# Mus musculus Nsrp1 Nuclear speckle splicing regulatory protein 1

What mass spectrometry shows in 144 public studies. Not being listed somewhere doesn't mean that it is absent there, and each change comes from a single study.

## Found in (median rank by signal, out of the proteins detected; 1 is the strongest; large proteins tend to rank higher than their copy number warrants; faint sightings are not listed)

  Th17 cells: #1600 of 6000 (1 study)
  induced regulatory T cells: #1400 of 3800 (1 study)
  lymph node T cells: #2000 of 7000 (1 study)
  tendon: #1200 of 2300 (1 study)
  ML-1 cells: #2200 of 7000 (1 study)
  KP-1 cells: #1600 of 3600 (1 study)
  embryonic cerebral cortex: #2100 of 5300 (1 study)
  KPK cells: #1700 of 3700 (1 study)
  activated CD4+ T cells: #1900 of 4400 (1 study)
  spermatogonia: #2400 of 5900 (2 studies, 1700 to 3000)
  E0771 cells: #2400 of 6000 (1 study)
  pluripotent stem cells: #2700 of 7000 (1 study)
  NIH-3T3 cells: #2400 of 5700 (3 studies, 1000 to 2800)
  CGR8 cells: #2700 of 6000 (1 study)
  posterior presomitic mesoderm: #3100 of 7400 (1 study)
  Th2 cells: #3100 of 7200 (2 studies, 2400 to 3900)
  retina: #2900 of 6100 (2 studies, 1000 to 4800)
  naive CD8+ T cells: #2500 of 4300 (1 study)
  mIMCD-3 cells: #2800 of 5100 (2 studies, 2500 to 3000)
  activated splenocytes: #2800 of 5000 (1 study)
  round spermatids: #3300 of 7000 (1 study)
  embryonic stem cells: #3100 of 5700 (12 studies, middle half 2600 to 3500)
  MH22a cells: #3300 of 6300 (1 study)
  bone marrow-derived macrophages: #3500 of 7000 (2 studies, 3300 to 3600)
  microglia: #3500 of 7000 (5 studies, 3000 to 5000)
  anterior presomitic mesoderm: #3600 of 7500 (1 study)
  B cells: #3400 of 6800 (2 studies, 3200 to 3700)
  embryo head: #3600 of 7400 (1 study)
  Ba/F3 cells: #3100 of 5300 (2 studies, 2700 to 3400)
  somites: #3600 of 7500 (1 study)
  spermatocytes: #3500 of 7000 (1 study)
  T cells: #3500 of 6800 (2 studies, 3100 to 4000)
  pancreatic cancer organoids: #3100 of 5100 (1 study)
  brown adipose tissue: #3000 of 4700 (1 study)
  pancreatic cancer cells: #3700 of 7100 (1 study)
  CD4+ T cells: #3700 of 7100 (6 studies, 2100 to 4500)
  marginal zone B cells: #3100 of 4900 (1 study)
  splenic marginal zone B cells: #3100 of 4900 (1 study)
  embryonic fibroblasts: #3700 of 6700 (9 studies, middle half 3300 to 4400)
  spleen B cells: #3500 of 5900 (2 studies)
  blood progenitor cells: #4100 of 8300 (1 study)
  BMA3.1A7 cells: #3500 of 5500 (1 study)
  iKras PDAC cells: #3400 of 5100 (1 study)
  CD8+ T cells: #3900 of 6900 (6 studies, 3300 to 4100)
  gastruloids: #3400 of 5000 (1 study)
  immortalized bone marrow-derived macrophages: #3500 of 5600 (2 studies, 3200 to 3800)
  natural killer cells: #3200 of 4600 (1 study)
  testis: #4400 of 8500 (4 studies, 3600 to 7000)
  B16-F10 cells: #4100 of 7400 (1 study)
  head: #3700 of 5800 (1 study)
  RAW264.7 cells: #3800 of 6200 (1 study)
  skin fibroblasts: #3600 of 5400 (1 study)
  Neuro-2a cells: #4200 of 7200 (2 studies, 3900 to 4500)
  LM3 cells: #3800 of 5800 (1 study)
  MutuDC cells: #4000 of 6400 (1 study)
  striatum: #4700 of 8800 (1 study)
  forebrain: #4400 of 7600 (1 study)
  kidney: #4800 of 8700 (2 studies, 4000 to 5600)
  cytotoxic T cells: #4200 of 6800 (3 studies, 4000 to 4300)
  colon epithelial cells: #4400 of 7300 (2 studies, 4300 to 4500)
  colon epithelium (Mus musculus with Citrobacter rodentium): #4100 of 6300 (1 study)
  cerebral cortex: #4300 of 6800 (1 study)
  fibroblasts: #4600 of 7900 (1 study)
  spinal cord macrophages: #4800 of 8400 (1 study)
  diaphragm: #4100 of 6100 (1 study)
  hematopoietic progenitor cells: #4300 of 6600 (1 study)
  BV-2 cells: #4200 of 6200 (3 studies, 2400 to 5500)
  J774A.1 cells: #4200 of 5900 (1 study)
  tenocytes: #4300 of 6200 (1 study)
  spleen: #4200 of 6100 (3 studies, 3500 to 5000)
  IMG microglial cells: #4800 of 7800 (2 studies, 4200 to 5500)
  liver: #4700 of 7300 (9 studies, middle half 4400 to 5500)
  spinal cord stem cell cultures: #4800 of 7700 (1 study)
  lung fibroblasts: #4700 of 7100 (1 study)
  podocytes: #5100 of 7400 (1 study)
  brain: #5400 of 8000 (6 studies, 3700 to 6500)
  kidney glomerulus: #5800 of 8800 (1 study)
  hepatoma cells: #5800 of 8600 (1 study)

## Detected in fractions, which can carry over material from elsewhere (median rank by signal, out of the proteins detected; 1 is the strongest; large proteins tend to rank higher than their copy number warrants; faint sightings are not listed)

  iKras PDAC cells, RNA-bound proteins (OOPS interface): #640 of 2200 (1 study)
  embryonic stem cells, chromatin: #1400 of 7900 (1 study)
  early differentiated embryonic stem cells, chromatin: #1200 of 4200 (1 study)
  embryonic stem cells, nucleus: #1700 of 6700 (1 study)

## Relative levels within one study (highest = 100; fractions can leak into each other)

  microglia 100, BV-2 cells 14, cultured microglia 8

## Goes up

  intestinal epithelial cells isolated from the colon of mice; wild-type Citrobacter rodentium infection vs uninfected: 2x (n=2)
  mouse embryonic fibroblast (MEF) cells; osmotic stress (sucrose 450 mosm/L, 24 h) vs control medium, both mock transfected: 1.5x (n=5)
  mouse MH22a hepatoma cells; tirapazamine-resistant subline (kept in 5 µM tirapazamine) vs parental line: 1.3x (n=3)
  right ventricle of mice; Pkp2 conditional knockout vs control: 1.7x (n=5)

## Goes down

  sorted CD45-intermediate B220-intermediate IgM-negative pro- and pre-B cell precursors from bone marrow of mice; leukemia with heterozygous mutant IL7R vs control pro/pre-B cells: 1.5x (n=3)
  CD8 T cells from spleen of mice; Ant2 knockout vs wild type: quantified only in Wild type (n=5)
  EpCAM+ colonic epithelial cells sorted from distal colon of C57BL/6 mice; C. rodentium-attached vs non-attached cells, CRM12 infection at 6 dpi: 1.4x (n=3)
  mouse embryonic fibroblasts and early iPSC colonies during reprogramming with Yamanaka factors; day 3 vs day 0 of reprogramming, CYLD-deficient: 1.6x (n=3)
  kidney of C57BL/6J mice; 4 weeks vs 1 week of age: 2.6x (n=10)
  oocytes isolated from mouse ovaries; postnatal day 5 vs day 2: 3.7x (n=6)
  primary hepatocytes isolated from liver of adult male C57BL/6NTac mice and 2D-cultured vs liver of adult male C57BL/6NTac mice; 24 h 2D culture of primary hepatocytes vs whole liver: 2.9x (n=8)

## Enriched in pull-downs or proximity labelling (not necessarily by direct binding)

  anti-HA pull-downs from mouse B3 pre-B cells; HA-IKZF1 wild-type pull-down vs control cells pull-down: quantified only in IKZF1 wild type (n=3)
  streptavidin pull-downs of biotinylated proteins from S-phase synchronized mouse NIH3T3 cells; MCM2-TurboID pull-down vs control: 17x (n=2)
  streptavidin pull-downs of biotinylated proteins from S-phase synchronized mouse NIH3T3 cells; POLE3-TurboID pull-down vs control: 26x (n=2)
  streptavidin pull-downs of biotinylated proteins from S-phase synchronized mouse NIH3T3 cells; POLE4-TurboID pull-down vs control: 9.6x (n=2)
  streptavidin pull-downs of APEX2-biotinylated proteins from the striatum of adult mice with Anxa1-Cre-targeted dopamine axons; Anxa1-Cre APEX2 pull-down vs Cre-negative control, Lrrk2 G2019S vehicle: quantified only in G2019S vehicle (n=3)

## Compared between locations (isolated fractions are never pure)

  Mus musculus nuclear extract; lung vs liver, ZT7: 2.8x lower (n=3)

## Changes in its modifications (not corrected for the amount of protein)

  S292 phosphorylation (Q5NCR9): mouse Ba/F3 pro-B cells expressing JAK2; JAK2 V617F vs wild-type JAK2, both untreated: 4.3x lower (n=4)
  S31 phosphorylation (Q5NCR9): mouse Ba/F3 pro-B cells expressing JAK2 V617F; MEK inhibitor vs DMSO: 1.8x higher (n=4)
  S31 and/or S33 phosphorylation (Q5NCR9): mouse Ba/F3 pro-B cells expressing JAK2; ruxolitinib and EPO vs EPO alone, wild-type JAK2: 1.5x higher (n=4)
  S33 phosphorylation (Q5NCR9): mouse Ba/F3 pro-B cells expressing JAK2 V617F; MEK inhibitor vs DMSO: 1.8x higher (n=4)